# CD630_33980, Hydrolase, NUDIX family, Clostridioides difficile

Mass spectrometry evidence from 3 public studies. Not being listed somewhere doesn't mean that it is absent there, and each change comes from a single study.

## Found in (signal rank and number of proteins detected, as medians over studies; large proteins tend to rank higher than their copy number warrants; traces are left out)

cultured cells (Clostridioides difficile with Agathobacter rectalis) [no. 700 of 1700 (1 study)]
cultured cells [no. 730 of 1700 (2 studies, 620 to 840)]

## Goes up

spores of Clostridioides difficile 630 vs vegetative cells of Clostridioides difficile 630 grown in culture; spores vs vegetative cells: 1.7× (n=3)